**ZNF512B – Uncharacterized protein in Cavia porcellus**

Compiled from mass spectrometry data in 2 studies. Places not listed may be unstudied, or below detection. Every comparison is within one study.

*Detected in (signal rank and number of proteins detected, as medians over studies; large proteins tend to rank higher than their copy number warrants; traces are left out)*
- retina — no. 2300 of 6600 (1 study)
- choroid — no. 4000 of 6700 (1 study)

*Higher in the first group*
- left ventricle free wall of guinea pig hearts | aortic constriction plus isoproterenol heart failure vs sham control | 1.3x (n=4)